Title: Mus musculus Tirap Toll/interleukin-1 receptor domain-containing adapter protein

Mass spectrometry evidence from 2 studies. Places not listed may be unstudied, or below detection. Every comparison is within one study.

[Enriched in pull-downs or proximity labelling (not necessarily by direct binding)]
  BIN1 isoform 1-TurboID vs cytosolic TurboID proximity labeling [streptavidin pull-downs of TurboID-biotinylated proteins from mouse N2a neuroblastoma cells stably expressing TurboID, labelled with 50 µM biotin for 30 min]: 2.8x (n=3)
  MCM2-TurboID pull-down vs control [streptavidin pull-downs of biotinylated proteins from S-phase synchronized mouse NIH3T3 cells]: quantified only in MCM2 (n=2)
  POLE3-TurboID pull-down vs control [streptavidin pull-downs of biotinylated proteins from S-phase synchronized mouse NIH3T3 cells]: quantified only in POLE3 (n=2)
  POLE4-TurboID pull-down vs control [streptavidin pull-downs of biotinylated proteins from S-phase synchronized mouse NIH3T3 cells]: quantified only in POLE4 (n=2)